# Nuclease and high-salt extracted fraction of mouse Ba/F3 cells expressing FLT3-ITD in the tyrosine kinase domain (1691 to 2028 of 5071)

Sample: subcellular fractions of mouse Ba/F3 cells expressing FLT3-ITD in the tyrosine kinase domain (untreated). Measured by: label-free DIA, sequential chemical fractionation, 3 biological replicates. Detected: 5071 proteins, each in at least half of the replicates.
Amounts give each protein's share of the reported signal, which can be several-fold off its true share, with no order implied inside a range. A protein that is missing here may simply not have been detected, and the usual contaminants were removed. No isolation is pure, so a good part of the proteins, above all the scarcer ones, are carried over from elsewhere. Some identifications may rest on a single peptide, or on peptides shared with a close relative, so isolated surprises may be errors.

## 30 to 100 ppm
* 2310022A10Rik
* A430005L14Rik
* Abcd1	annotated in: peroxisome and mitochondrion
* Acad8	annotated in: mitochondrion
* Acly	annotated in: cytoplasm and cytosol
* Acot13	annotated in: cytoplasm and cytosol
* Acox3	annotated in: peroxisome
* Acsl3	annotated in: mitochondrion and peroxisome
* Acsl4	annotated in: mitochondrion and peroxisome
* Actr1a	annotated in: cytoplasm and cytoskeleton
* Adar	annotated in: cytoplasm and nucleus
* Adssl1
* Anapc16	annotated in: cytoplasm and nucleus
* Anapc7	annotated in: cytoplasm and cytoskeleton
* Anp32e	annotated in: cytoplasm and nucleus
* Ap2a1	annotated in: cell membrane and membrane
* Arhgap11a	annotated in: nucleus
* Arhgap31	annotated in: cell projection and lamellipodium
* Arhgef2	annotated in: cytoplasm and cytoskeleton
* Arid4a	annotated in: nucleus
* Arl6ip4	annotated in: nucleus and nucleolus
* Arrb2	annotated in: cytoplasm and nucleus
* Atf2	annotated in: nucleus and cytoplasm
* Atm	annotated in: nucleus and cytoplasmic vesicle
* Aup1	annotated in: endoplasmic reticulum and lipid droplet
* B3galt6	annotated in: Golgi
* Baz2b	annotated in: nucleus
* Bbx	annotated in: nucleus
* Bckdk	annotated in: mitochondrion
* Bcl7b
* Bet1	annotated in: endoplasmic reticulum and Golgi
* Bhlhe40	annotated in: cytoplasm and nucleus
* Bnip1	annotated in: endoplasmic reticulum and mitochondrion
* Bop1	annotated in: nucleus and nucleolus
* Bud13	annotated in: nucleus
* Capza2
* Cbx8	annotated in: nucleus and chromosome
* Ccdc12
* Cd2bp2	annotated in: cytoplasm and nucleus
* Cd47	annotated in: cell membrane
* Cd68	annotated in: endosome membrane and lysosome
* Cdc42	annotated in: cell membrane and midbody
* Cds2	annotated in: endoplasmic reticulum
* Cebpb	annotated in: nucleus and cytoplasm
* Cenpo	annotated in: nucleus and chromosome
* Cfap20	annotated in: nucleus and cytoplasm
* Chd3
* Chd8	annotated in: nucleus
* Cirbp	annotated in: nucleus and nucleoplasm
* Ckap2	annotated in: cytoplasm and cytoskeleton
* Clcc1	annotated in: endoplasmic reticulum
* Clpb	annotated in: mitochondrion
* Cmss1
* Cnot10	annotated in: cytoplasm and nucleus
* Comtd1	annotated in: membrane
* Coro1b	annotated in: cytoplasm and cytoskeleton
* Cox7a2l
* Crat	annotated in: endoplasmic reticulum and peroxisome
* Creg1	annotated in: secreted
* Csnk1d	annotated in: cytoplasm and nucleus
* Cstf2t	annotated in: nucleus
* Ctsb	annotated in: lysosome and melanosome
* Cyb5r3	annotated in: endoplasmic reticulum and mitochondrion
* Cyp51a1	annotated in: endoplasmic reticulum and microsome membrane
* Dcaf13	annotated in: nucleus and nucleolus
* Dctn1	annotated in: cytoplasm and cytoskeleton
* Ddx10	annotated in: cytoplasm and nucleus
* Dhx36	annotated in: nucleus and cytoplasm
* Dhx8	annotated in: nucleus
* Dlg1	annotated in: cell membrane and basolateral cell membrane
* Dnajb11	annotated in: endoplasmic reticulum
* Dnajb12	annotated in: endoplasmic reticulum and nucleus
* Dnajc1	annotated in: endoplasmic reticulum and nucleus
* Dnajc9	annotated in: nucleus and cytoplasm
* Dnmt3b	annotated in: nucleus
* Dnttip1	annotated in: nucleus
* Dock11
* Dstn
* Ehmt1	annotated in: nucleus and chromosome
* Eif3h	annotated in: cytoplasm
* Elac2	annotated in: mitochondrion and nucleus
* Ell	annotated in: nucleus and cajal body
* Elmo1	annotated in: cytoplasm and cell membrane
* Elmsan1
* Elof1	annotated in: nucleus and chromosome
* Emsy	annotated in: nucleus
* Epb41	annotated in: nucleus and cytoplasm
* Esco2	annotated in: nucleus and chromosome
* Exosc5	annotated in: nucleus and nucleolus
* Faf2	annotated in: cytoplasm and lipid droplet
* Fam111a	annotated in: nucleus and chromosome
* Fam76b	annotated in: nucleus
* Fam78b
* Fanci	annotated in: nucleus and cytoplasm
* Farsa	annotated in: cytoplasm
* Fbxo28	annotated in: chromosome and centromere
* Flywch1	annotated in: nucleus and chromosome
* Galnt2	annotated in: Golgi and secreted
* Gata1	annotated in: nucleus
* Gfm1	annotated in: mitochondrion
* Gnb1
* Gnb2	annotated in: cytoplasm and perinuclear region
* Gng12	annotated in: cell membrane
* Gnpat	annotated in: peroxisome
* Golt1b	annotated in: Golgi
* Gosr1	annotated in: Golgi
* Grb2	annotated in: nucleus and cytoplasm
* Grpel1	annotated in: mitochondrion
* Grpel2	annotated in: mitochondrion
* Gtf2b	annotated in: nucleus and chromosome
* Gtf2f2	annotated in: nucleus
* Gtf3c2	annotated in: nucleus
* Gusb	annotated in: lysosome and endoplasmic reticulum
* Hcfc2	annotated in: cytoplasm and nucleus
* Hectd1
* Hmmr	annotated in: cell surface and cytoplasm
* Hmox1	annotated in: endoplasmic reticulum
* Hpf1	annotated in: chromosome and nucleus
* Hs2st1	annotated in: Golgi
* Hspa14	annotated in: cytoplasm and cytosol
* Huwe1	annotated in: cytoplasm and nucleus
* Ilkap	annotated in: cytoplasm
* Ing1	annotated in: nucleus
* Ing3	annotated in: nucleus
* Ino80e
* Ints12	annotated in: nucleus
* Itgb2	annotated in: cell membrane and membrane raft
* Itgb5	annotated in: cell membrane
* Itpr3	annotated in: endoplasmic reticulum and cytoplasmic vesicle
* Kars
* Kdm1b	annotated in: nucleus and chromosome
* Kdm4a	annotated in: nucleus
* Kdm4b	annotated in: nucleus
* Kdm4c	annotated in: nucleus
* Kif18b	annotated in: nucleus and cytoplasm
* Kif23	annotated in: nucleus and cytoplasm
* Kif4	annotated in: nucleus and chromosome
* Kin	annotated in: nucleus and cytoplasm
* Kmt5c	annotated in: nucleus and chromosome
* Ktn1	annotated in: endoplasmic reticulum
* L3mbtl3	annotated in: nucleus
* Lactb	annotated in: mitochondrion
* Larp4b	annotated in: cytoplasm and cytosol
* Lemd2	annotated in: nucleus and cytoplasm
* Lias	annotated in: mitochondrion
* Limd2	annotated in: cytoplasm and nucleus
* Lman1	annotated in: endoplasmic reticulum and Golgi
* Lman2l	annotated in: endoplasmic reticulum and Golgi
* Lmf2	annotated in: endoplasmic reticulum
* Lonp2	annotated in: peroxisome
* Lrmp
* Mad2l1bp	annotated in: nucleus and nucleoplasm
* Man1b1	annotated in: endoplasmic reticulum
* Mapre1	annotated in: cytoplasm and cytoskeleton
* Mavs	annotated in: mitochondrion and peroxisome
* Mbd1	annotated in: nucleus and chromosome
* Mbip	annotated in: nucleus and cytoplasm
* Mbnl1	annotated in: nucleus and cytoplasm
* Mboat7	annotated in: endoplasmic reticulum
* Meaf6	annotated in: nucleus and nucleolus
* Med14	annotated in: nucleus
* Med15	annotated in: cytoplasm and nucleus
* Med16	annotated in: nucleus
* Med24	annotated in: nucleus
* Med25	annotated in: nucleus
* Men1	annotated in: nucleus
* Mettl7a1
* Micu1	annotated in: mitochondrion
* Mmab	annotated in: mitochondrion
* Mmut	annotated in: mitochondrion and cytoplasm
* Mob4	annotated in: cytoplasm and perinuclear region
* Morf4l2	annotated in: nucleus
* Mrm1	annotated in: mitochondrion
* Mrpl16	annotated in: mitochondrion
* Mrpl20	annotated in: mitochondrion
* Mrpl21	annotated in: mitochondrion
* Mrpl23	annotated in: mitochondrion
* Mrpl27	annotated in: mitochondrion
* Mrpl28	annotated in: mitochondrion
* Mrpl37	annotated in: mitochondrion
* Mrpl50	annotated in: mitochondrion
* Mrps12	annotated in: mitochondrion
* Mrps15	annotated in: mitochondrion
* Mrps22	annotated in: mitochondrion
* Mrps35	annotated in: mitochondrion
* Mrps5	annotated in: mitochondrion
* Mrps9	annotated in: mitochondrion
* Mtif2	annotated in: mitochondrion
* Mtpap	annotated in: cytoplasm and mitochondrion
* Ncapd3	annotated in: nucleus
* Ncaph	annotated in: nucleus and cytoplasm
* Ncor1	annotated in: nucleus
* Ncor2	annotated in: nucleus
* Ndufa11	annotated in: mitochondrion
* Ndufa6	annotated in: mitochondrion
* Ndufaf1	annotated in: mitochondrion
* Ndufaf3	annotated in: nucleus and mitochondrion
* Ndufaf4	annotated in: mitochondrion and membrane
* Ndufb1	annotated in: mitochondrion
* Nelfcd	annotated in: nucleus
* Nelfe	annotated in: nucleus and chromosome
* Nepro	annotated in: nucleus and nucleolus
* Nfatc1	annotated in: cytoplasm and nucleus
* Nfrkb	annotated in: nucleus
* Nfya	annotated in: nucleus
* Nkap	annotated in: nucleus
* Nmd3	annotated in: cytoplasm and nucleus
* Nol11	annotated in: nucleus and nucleolus
* Nol12	annotated in: nucleus and nucleolus
* Nop9
* Nsd3	annotated in: nucleus and chromosome
* Nsun5	annotated in: nucleus and nucleolus
* Nubpl	annotated in: mitochondrion
* Oat	annotated in: mitochondrion
* Odr4	annotated in: membrane
* Ogfod3	annotated in: membrane
* Paics
* Parn	annotated in: nucleus and cytoplasm
* Patz1	annotated in: nucleus
* Pcca	annotated in: mitochondrion
* Pcid2	annotated in: cytoplasm and nucleus
* Pde3b	annotated in: membrane
* Pdhb	annotated in: mitochondrion
* Pdss2	annotated in: mitochondrion
* Pex6	annotated in: cytoplasm and cytosol
* Pfkl	annotated in: cytoplasm
* Phf10	annotated in: nucleus
* Pi4ka	annotated in: cytoplasm and cell membrane
* Pigg
* Pin4	annotated in: nucleus and nucleolus
* Pld3	annotated in: endoplasmic reticulum and lysosome
* Pmpca	annotated in: mitochondrion
* Pol
* Pold1	annotated in: nucleus
* Polr1b	annotated in: nucleus and nucleolus
* Pop4	annotated in: nucleus and nucleolus
* Ppa2	annotated in: mitochondrion
* Ppm1d	annotated in: nucleus and cytoplasm
* Ppp2ca	annotated in: cytoplasm and nucleus
* Psma1	annotated in: cytoplasm and nucleus
* Psmb1	annotated in: cytoplasm and nucleus
* Psmc2	annotated in: cytoplasm
* Psmd14
* Ptcd2	annotated in: mitochondrion
* Ptgs1	annotated in: microsome membrane and endoplasmic reticulum
* Ptpn4	annotated in: cell membrane and cytoplasm
* Ptprc	annotated in: cell membrane and membrane raft
* Purb	annotated in: nucleus
* Qrsl1	annotated in: mitochondrion
* Rab1b	annotated in: cytoplasm and membrane
* Rab27a	annotated in: membrane and melanosome
* Rab5a	annotated in: cell membrane and early endosome membrane
* Rab6a	annotated in: Golgi and cytoplasmic vesicle
* Rab8b	annotated in: cell membrane and cytoplasmic vesicle
* Rabl3
* Rad23b	annotated in: nucleus and cytoplasm
* Rbm26
* Rbm27	annotated in: cytoplasm and nucleus
* Rbpms2	annotated in: cytoplasm and nucleus
* Rcc1l	annotated in: mitochondrion
* Rcl1	annotated in: nucleus and nucleolus
* Rdh13	annotated in: mitochondrion
* Rfx1	annotated in: nucleus
* Rfx5	annotated in: nucleus
* Riox2	annotated in: nucleus and nucleolus
* Rnaseh2a	annotated in: nucleus
* Rnf130	annotated in: membrane and cytoplasm
* Rnf169	annotated in: chromosome and nucleus
* Rnf5	annotated in: cell membrane and mitochondrion
* Romo1	annotated in: mitochondrion
* Rpp38	annotated in: nucleus and nucleolus
* Rsrc1	annotated in: nucleus and cytoplasm
* Scfd2
* Scin	annotated in: cytoplasm and cytoskeleton
* Sco1	annotated in: mitochondrion
* Sdf2l1	annotated in: endoplasmic reticulum
* Sec62	annotated in: endoplasmic reticulum
* Sep-11
* Setd2	annotated in: nucleus and chromosome
* Slc25a13	annotated in: mitochondrion
* Slc25a17	annotated in: cytoplasm and peroxisome
* Slc35a2	annotated in: Golgi
* Slc35a4	annotated in: Golgi
* Spen	annotated in: nucleus
* Spindoc	annotated in: nucleus and chromosome
* St13	annotated in: cytoplasm
* Strn	annotated in: cytoplasm and membrane
* Strn3	annotated in: cytoplasm and membrane
* Stx12	annotated in: endosome membrane and Golgi
* Stx7	annotated in: early endosome membrane
* Stx8	annotated in: membrane
* Sugp1	annotated in: nucleus
* Synj2bp	annotated in: mitochondrion and cytoplasm
* Tada3	annotated in: nucleus
* Taf1	annotated in: nucleus
* Taf3	annotated in: nucleus
* Taf7	annotated in: nucleus
* Terf2	annotated in: nucleus and chromosome
* Tfb1m	annotated in: mitochondrion
* Tfrc	annotated in: cell membrane and melanosome
* Tln1	annotated in: cell projection and ruffle membrane
* Tm9sf4	annotated in: membrane and Golgi
* Tmed2	annotated in: cytoplasmic vesicle membrane and cytoplasmic vesicle
* Tmem209	annotated in: membrane and nucleus
* Tmod3	annotated in: cytoplasm and cytoskeleton
* Toe1	annotated in: nucleus and nucleolus
* Trir
* Tsr1	annotated in: nucleus and nucleolus
* Tuba1c	annotated in: cytoplasm and cytoskeleton
* Twistnb
* Txnrd2	annotated in: mitochondrion
* Ubac2	annotated in: endoplasmic reticulum
* Ube2n	annotated in: nucleus and cytoplasm
* Ufd1	annotated in: nucleus and cytoplasm
* Uimc1	annotated in: nucleus
* Uqcc2	annotated in: mitochondrion
* Urb1	annotated in: nucleus and nucleolus
* Usp36	annotated in: nucleus and nucleolus
* Utp15	annotated in: nucleus and nucleolus
* Vps35l	annotated in: membrane and endosome
* Vrk2	annotated in: cytoplasm and endoplasmic reticulum
* Wdr3	annotated in: nucleus and nucleolus
* Wdr75	annotated in: nucleus and nucleolus
* Wdr76
* Wdr89
* Wipf1	annotated in: cytoplasmic vesicle and cytoplasm
* Xrcc1	annotated in: nucleus and chromosome
* Xrcc5	annotated in: nucleus and nucleolus
* Xrcc6	annotated in: nucleus and chromosome
* Yipf5	annotated in: Golgi and cytoplasmic vesicle
* Ythdf2	annotated in: cytoplasm and cytosol
* Ywhag	annotated in: cytoplasm and cytosol
* Zcchc10
* Zfp362
* Zfp512b
* Zfp91	annotated in: nucleus
* Zfpm1	annotated in: nucleus
* Znf830	annotated in: nucleus and chromosome